## Os04g0349500 40S ribosomal protein S8 in Oryza sativa

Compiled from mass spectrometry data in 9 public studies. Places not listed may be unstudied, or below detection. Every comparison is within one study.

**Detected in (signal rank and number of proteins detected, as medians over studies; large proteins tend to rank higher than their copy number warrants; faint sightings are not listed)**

shoot (Oryza sativa with Rhizoctonia solani) | rank 210 of 4300 (1 study)
shoot | rank 250 of 4300 (1 study)
seedling | rank 250 of 4200 (1 study)
cultured cells | rank 190 of 1900 (1 study)
leaf | rank 420 of 6800 (4 studies, 220 to 1700)
seed | rank 1000 of 6000 (1 study)

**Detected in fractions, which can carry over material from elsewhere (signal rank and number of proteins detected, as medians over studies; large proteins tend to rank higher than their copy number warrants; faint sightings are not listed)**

shoot, extracellular vesicles | rank 150 of 3900 (1 study)
shoot, extracellular vesicles (Oryza sativa with Rhizoctonia solani) | rank 260 of 3300 (1 study)
etiolated seedling, plasma membrane | rank 250 of 1500 (1 study)
mature grain, starch granules | rank 340 of 1200 (1 study)
leaf, plasma membrane | rank 480 of 2000 (1 study)
leaf sheath, plasma membrane | rank 490 of 1900 (1 study)

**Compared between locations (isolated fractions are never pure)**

seed vs leaf — Oryza sativa — 2x higher (n=3)